# Oryza sativa OsJ_09271 (Exosome complex exonuclease RRP44 homolog A)

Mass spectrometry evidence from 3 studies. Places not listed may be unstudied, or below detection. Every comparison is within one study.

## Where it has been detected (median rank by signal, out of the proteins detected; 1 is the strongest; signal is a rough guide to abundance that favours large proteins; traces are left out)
cultured cells	#1000 of 1900 (1 study)
seed	#2600 of 6000 (1 study)
leaf	#3400 of 7700 (2 studies, 2600 to 4200)